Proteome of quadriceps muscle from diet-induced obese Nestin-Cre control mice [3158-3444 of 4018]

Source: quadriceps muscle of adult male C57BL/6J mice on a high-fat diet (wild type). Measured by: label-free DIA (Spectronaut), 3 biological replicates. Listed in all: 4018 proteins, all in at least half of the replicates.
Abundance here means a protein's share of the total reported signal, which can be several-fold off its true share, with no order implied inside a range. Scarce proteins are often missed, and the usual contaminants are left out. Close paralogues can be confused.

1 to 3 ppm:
symbol	description
Abl2	Isoform of Q4JIM5, Tyrosine-protein kinase
Actl6b	Actin-like protein 6B
Adcy6	Adenylate cyclase type 6
Add1	Isoform of Q9QYC0, Aldolase_II domain-containing protein
Adnp	Activity-dependent neuroprotector homeobox protein
Afdn	Afadin
Agps	Alkyldihydroxyacetonephosphate synthase, peroxisomal
Akap1	A-kinase anchor protein 1, mitochondrial
Ankle2	Ankyrin repeat and LEM domain-containing protein 2
Anp32a	Acidic leucine-rich nuclear phosphoprotein 32 family member A
Anpep	Aminopeptidase N
Ap4m1	AP-4 complex subunit mu-1
App	Amyloid-beta precursor protein
Araf	Isoform of P04627, Non-specific serine/threonine protein kinase
Arap1	Arf-GAP with Rho-GAP domain, ANK repeat and PH domain-containing protein 1
Arfgap2	ADP-ribosylation factor GTPase-activating protein 2
Arhgap23	Rho GTPase-activating protein 23
Arhgef2	Rho guanine nucleotide exchange factor 2
Arl3	ADP-ribosylation factor-like protein 3
Arpin	Arpin
Arsa	Arylsulfatase A
Aspscr1	Tether containing UBX domain for GLUT4
Atg3	Ubiquitin-like-conjugating enzyme ATG3
Atp1b3	Sodium/potassium-transporting ATPase subunit beta-3
Atp5if1	ATPase inhibitor, mitochondrial
Atxn2l	Ataxin-2-like protein
Bad	Bcl2-associated agonist of cell death
Bcas3	BCAS3 microtubule associated cell migration factor
Bltp1	Bridge-like lipid transfer protein family member 1
Bnip3	BCL2/adenovirus E1B 19 kDa protein-interacting protein 3
C1s1	Complement C1s-1 subcomponent
C2cd2l	Phospholipid transfer protein C2CD2L
Cad	Multifunctional protein CAD
Camlg	Guided entry of tail-anchored proteins factor CAMLG
Cc2d1b	Coiled-coil and C2 domain-containing protein 1B
Cd1d1	Isoform of P11609, Antigen-presenting glycoprotein CD1d1
Cd2ap	CD2-associated protein
Cd5l	CD5 antigen-like
Cdc26	Anaphase-promoting complex subunit CDC26
Cdc5l	Cell division cycle 5-like protein
Cdkn1b	Cyclin-dependent kinase inhibitor 1B
Cept1	Choline/ethanolaminephosphotransferase 1
Ces2e	Pyrethroid hydrolase Ces2e
Cfp	Properdin
Chm	Isoform of Q9QXG2, Rab proteins geranylgeranyltransferase component A
Chmp7	Charged multivesicular body protein 7
Clasp2	CLIP-associating protein 2
Cnot4	CCR4-NOT transcription complex subunit 4
Coa7	Cytochrome c oxidase assembly factor 7
Cobll1	Cordon-bleu protein-like 1
Cog7	Conserved oligomeric Golgi complex subunit 7
Cox20	Cytochrome c oxidase assembly protein COX20, mitochondrial
Cpn1	Carboxypeptidase N catalytic chain
Cr1l	Complement component receptor 1-like protein
Csmd3	CUB and sushi domain-containing protein 3
Ctdsp1	Carboxy-terminal domain RNA polymerase II polypeptide A small phosphatase 1
Ctsz	Cathepsin Z
Cyba	Cytochrome b-245 light chain
Cybb	NADPH oxidase 2
Cyp2u1	Cytochrome P450 2U1
Cyp4f13	Cytochrome P450 CYP4F13
Dbnl	Drebrin-like protein
Ddhd2	Triacylglycerol hydrolase DDHD2
Ddx20	Probable ATP-dependent RNA helicase DDX20
Dennd1a	DENN domain-containing protein 1A
Deptor	DEP domain-containing mTOR-interacting protein
Dkk3	Dickkopf-related protein 3
Dock6	Dedicator of cytokinesis protein 6
Dock9	Dedicator of cytokinesis protein 9
Eea1	Early endosome antigen 1
Eif1	Eukaryotic translation initiation factor 1
Eif2b2	Translation initiation factor eIF2B subunit beta
Eif2b3	NTP_transferase domain-containing protein
Eif2s3y	Eukaryotic translation initiation factor 2 subunit 3, Y-linked
Eif4a1	Eukaryotic initiation factor 4A-I
Eif6	Eukaryotic translation initiation factor 6
Elac2	Zinc phosphodiesterase ELAC protein 2
Elp1	Elongator complex protein 1
Elp2	Elongator complex protein 2
Emc4	ER membrane protein complex subunit 4
Epb41	Protein 4.1
Evi5	Ecotropic viral integration site 5 protein
Exoc6	Exocyst complex component 6
Exoc6b	Exocyst complex component 6B
Exosc4	Exosome complex component RRP41
Faf2	FAS-associated factor 2
Fars2	Phenylalanine--tRNA ligase, mitochondrial
Fbxo3	F-box only protein 3
Fbxw11	F-box/WD repeat-containing protein 11
Fcgr2	Low affinity immunoglobulin gamma Fc region receptor II
Fcho2	F-BAR domain only protein 2
Fcsk	L-fucose kinase
Fkbp8	Peptidyl-prolyl cis-trans isomerase FKBP8
Fntb	Isoform of Q8K2I1, Protein farnesyltransferase subunit beta
Fxr2	Isoform of Q9WVR4, Fragile X mental retardation syndrome-related protein 2
Galk2	N-acetylgalactosamine kinase
Galnt2	Polypeptide N-acetylgalactosaminyltransferase 2
Gapvd1	GTPase-activating protein and VPS9 domain-containing protein 1
Gclc	Glutamate--cysteine ligase catalytic subunit
Gmps	GMP synthase [glutamine-hydrolyzing]
Gnaq	Guanine nucleotide-binding protein G(q) subunit alpha
Gpc4	Glypican-4
Grb14	Growth factor receptor-bound protein 14
Gsk3a	Glycogen synthase kinase-3 alpha
Gss	Glutathione synthetase
Gstt3	Glutathione S-transferase theta-3
Gtf2i	General transcription factor II-I
H2bc26/H2bu2	Histone H2B type 3-B
Hbb-y	Hemoglobin subunit epsilon-Y2
Hcls1	Hematopoietic lineage cell-specific protein
Hdac3	Histone deacetylase 3
Heatr1	HEAT repeat-containing protein 1
Hexa	Beta-hexosaminidase subunit alpha
Hexb	Beta-hexosaminidase subunit beta
Hgs	Hepatocyte growth factor-regulated tyrosine kinase substrate
Hnrnph3	Heterogeneous nuclear ribonucleoprotein H3
Hp1bp3	Heterochromatin protein 1-binding protein 3
Hsph1	Heat shock protein 105 kDa
Htt	Huntingtin
Ibtk	Inhibitor of Bruton tyrosine kinase
Igtp	Immunity-related GTPase family M protein 3
Inpp5a	Inositol polyphosphate-5-phosphatase A
Ints1	Integrator complex subunit 1
Isca1	Iron-sulfur cluster assembly 1 homolog, mitochondrial
Isoc2a	Isochorismatase domain-containing protein 2A
Kifap3	Kinesin-associated protein 3
Kifbp	KIF-binding protein
Klkb1	Plasma kallikrein
L1cam	Isoform of P11627, L1 cell adhesion molecule
Lrig1	Leucine-rich repeats and immunoglobulin-like domains protein 1
Lsm4	U6 snRNA-associated Sm-like protein LSm4
Lsm8	U6 snRNA-associated Sm-like protein LSm8
Lzic	Protein LZIC
Map1s	Microtubule-associated protein 1S
Map6	Microtubule-associated protein 6
Mapk3	Mitogen-activated protein kinase 3
Matk	Megakaryocyte-associated tyrosine-protein kinase
Mb21d2	Isoform of Q8C525, Protein MB21D2
Mcmbp	Mini-chromosome maintenance complex-binding protein
Mib1	E3 ubiquitin-protein ligase MIB1
Mms19	MMS19 nucleotide excision repair protein homolog
Mphosph10	U3 small nucleolar ribonucleoprotein protein MPP10
Mpp1	55 kDa erythrocyte membrane protein
Mpp3	Isoform of O88910, MAGUK p55 subfamily member 3
Mrpl13	Large ribosomal subunit protein uL13m
Mrpl30	Large ribosomal subunit protein uL30m
Mrpl32	Large ribosomal subunit protein bL32m
Mrpl38	Large ribosomal subunit protein mL38
Mrpl4	Large ribosomal subunit protein uL4m
Mrpl58	Large ribosomal subunit protein mL62
Mrps18b	Small ribosomal subunit protein mS40
Mrps31	Small ribosomal subunit protein mS31
Mtfr1l	Mitochondrial fission regulator 1-like
Nadk2	NAD kinase 2, mitochondrial
Nck1	SH2/SH3 adapter protein Nck1
Nckap1	Nck-associated protein 1
Necap2	Adaptin ear-binding coat-associated protein 2
Nedd4l	E3 ubiquitin-protein ligase NEDD4-like
Nek9	Serine/threonine-protein kinase Nek9
Nemf	Ribosome quality control complex subunit NEMF
Neu1	Sialidase-1
Nfia	Nuclear factor 1 A-type
Nln	Neurolysin, mitochondrial
Noc2l	Isoform of Q9WV70, Nucleolar complex protein 2 homolog
Nop58	Nucleolar protein 58
Nrp1	Neuropilin-1
Nup133	Nuclear pore complex protein Nup133
Nup54	Nuclear pore complex protein Nup54
Nup93	Nuclear pore complex protein Nup93
Ogfr	Opioid growth factor receptor
Parp3	Protein mono-ADP-ribosyltransferase PARP3
Pdcd11	Protein RRP5 homolog
Pde2a	cGMP-dependent 3',5'-cyclic phosphodiesterase
Pde4dip	Myomegalin
Pdia5	Protein disulfide-isomerase A5
Pgs1	CDP-diacylglycerol--glycerol-3-phosphate 3-phosphatidyltransferase, mitochondrial
Phf3	PHD finger protein 3
Phldb1	Pleckstrin homology-like domain family B member 1
Pi4ka	Phosphatidylinositol 4-kinase alpha
Pi4kb	Phosphatidylinositol 4-kinase beta
Pik3r1	Phosphatidylinositol 3-kinase regulatory subunit alpha
Plcd4	1-phosphatidylinositol 4,5-bisphosphate phosphodiesterase delta-4
Plin5	Perilipin-5
Plxnb2	Plexin-B2
Polr2i	DNA-directed RNA polymerase II subunit RPB9
Ppp2r2d	Isoform of Q925E7, Serine/threonine-protein phosphatase 2A 55 kDa regulatory subunit B
Ppp2r3a	Isoform of B2RXC8, Protein phosphatase 2, regulatory subunit B'', alpha
Ppp4r3a	Serine/threonine-protein phosphatase 4 regulatory subunit 3A
Prkcd	Protein kinase C delta type
Prkra	Interferon-inducible double-stranded RNA-dependent protein kinase activator A
Prpf19	Pre-mRNA-processing factor 19
Ptk2	Isoform of P34152, Non-specific protein-tyrosine kinase
Ptpmt1	Phosphatidylglycerophosphatase and protein-tyrosine phosphatase 1
Ptpn12	Tyrosine-protein phosphatase non-receptor type 12
Rab24	Ras-related protein Rab-24
Rab32	Ras-related protein Rab-32
Rab9a	Ras-related protein Rab-9A
Rae1	mRNA export factor
Rap1gds1	Rap1 GTPase-GDP dissociation stimulator 1
Rap2c	Ras-related protein Rap-2c
Raph1	Ras association (RalGDS/AF-6) and pleckstrin homology domains 1
Rarres2	Retinoic acid receptor responder protein 2
Rftn1	Raftlin
Rheb	GTP-binding protein Rheb
Ric8a	Chaperone Ric-8A
Rigi	Antiviral innate immune response receptor RIG-I
Rrbp1	Ribosome-binding protein 1
Rxra	Retinoic acid receptor RXR-alpha
Scpep1	Retinoid-inducible serine carboxypeptidase
Sdf2l1	Stromal cell-derived factor 2-like protein 1
Sec14l2	SEC14-like protein 2
Sec16a	Protein transport protein Sec16A
Sec16b	Protein transport protein Sec16B
Sec24a	Protein transport protein Sec24A
Serhl	Serine hydrolase-like protein
Sf3b5	Splicing factor 3B subunit 5
Sh3kbp1	SH3 domain-containing kinase-binding protein 1
Sipa1	Signal-induced proliferation-associated protein 1
Slc12a4	Solute carrier family 12 member 4
Slc25a10	Mitochondrial dicarboxylate carrier
Slc30a1	Proton-coupled zinc antiporter SLC30A1
Slc30a9	Proton-coupled zinc antiporter SLC30A9, mitochondrial
Slc4a4	Isoform of O88343, Anion exchange protein
Slc9a7	Sodium/hydrogen exchanger 7
Smg1	Serine/threonine-protein kinase SMG1
Smim26	Gene model 561, (NCBI)
Snap47	Synaptosomal-associated protein 47
Snrnp200	U5 small nuclear ribonucleoprotein 200 kDa helicase
Snrpc	U1 small nuclear ribonucleoprotein C
Snrpd1	Small nuclear ribonucleoprotein Sm D1
Snrpd3	Small nuclear ribonucleoprotein Sm D3
Sort1	Sortilin
Sos2	Son of sevenless homolog 2
Spta1	Spectrin alpha chain, erythrocytic 1
Ssrp1	FACT complex subunit SSRP1
Stk11	Serine/threonine-protein kinase STK11
Strn	Striatin
Stxbp3	Syntaxin-binding protein 3
Syvn1	E3 ubiquitin-protein ligase synoviolin
Szrd1	SUZ RNA-binding domain-containing
Tbc1d15	TBC1 domain family member 15
Tcf25	Ribosome quality control complex subunit TCF25
Tex2	Testis-expressed protein 2
Thnsl2	Threonine synthase-like 2
Thoc3	THO complex subunit 3
Thumpd3	tRNA (guanine(6)-N(2))-methyltransferase THUMP3
Tjp1	Isoform of P39447, Tight junction protein ZO-1
Tmem214	Transmembrane protein 214
Tmem30a	Cell cycle control protein 50A
Tmem53	Transmembrane protein 53
Top2b	DNA topoisomerase 2-beta
Tpd52	Isoform of Q62393, Tumor protein D52
Tpr	Nucleoprotein TPR
Tprg1l	Tumor protein p63-regulated gene 1-like protein
Tra2b	Transformer-2 protein homolog beta
Trappc12	Trafficking protein particle complex subunit 12
Triobp	TRIO and F-actin-binding protein
Trmt11	tRNA (guanine(10)-N(2))-methyltransferase TRMT11
Trmt2a	tRNA (uracil-5-)-methyltransferase homolog A
Tsc1	Hamartin
Tsc2	Isoform of Q61037, Rap-GAP domain-containing protein
Ttc38	Tetratricopeptide repeat protein 38
Txnrd3	Thioredoxin reductase 3
Uba3	NEDD8-activating enzyme E1 catalytic subunit
Ube2z	Ubiquitin-conjugating enzyme E2 Z
Ubr2	E3 ubiquitin-protein ligase UBR2
Uchl1	Ubiquitin carboxyl-terminal hydrolase isozyme L1
Ufsp2	Ufm1-specific protease 2
Ugdh	UDP-glucose 6-dehydrogenase
Ugt2b34	UDP-glucuronosyltransferase
Uqcc1	Ubiquinol-cytochrome c reductase complex assembly factor 1
Vac14	Protein VAC14 homolog
Vps33a	Vacuolar protein sorting-associated protein 33A
Vps53	Vacuolar protein sorting-associated protein 53 homolog
Vrk3	Serine/threonine-protein kinase VRK3
Wars2	Tryptophan--tRNA ligase, mitochondrial
Washc2	WASH complex subunit 2
Wasl	Actin nucleation-promoting factor WASL
Wdr48	WD repeat-containing protein 48
Wdr81	WD repeat-containing protein 81
Wdr82	WD repeat-containing protein 82
Ywhah	14-3-3 protein eta
Zc3hav1	Isoform of Q3UPF5, Zinc finger CCCH-type antiviral protein 1
Zer1	Protein zer-1 homolog
Znf512	Zinc finger protein 512
Znf592	Zinc finger protein 592
Zyx	Zyxin